LIM and cysteine rich domains 1 (LMCD1) in Equus caballus [A0A9L0SPP5]

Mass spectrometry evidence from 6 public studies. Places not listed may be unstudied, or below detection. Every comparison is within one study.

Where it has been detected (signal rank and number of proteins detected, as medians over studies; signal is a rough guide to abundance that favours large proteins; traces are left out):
  articular cartilage  no. 250 of 3000 (1 study)
  deep digital flexor tendon  no. 400 of 3900 (1 study)
  superficial digital flexor tendon  no. 510 of 4600 (1 study)
  common digital extensor tendon  no. 480 of 3800 (1 study)
  right ventricle  no. 980 of 4600 (1 study)
  left ventricle  no. 950 of 3600 (2 studies, 870 to 1000)
  dental pulp  no. 490 of 880 (1 study)
  right atrium  no. 1200 of 3900 (2 studies, 1200 to 1300)
  left atrium  no. 1200 of 3100 (3 studies, 410 to 1200)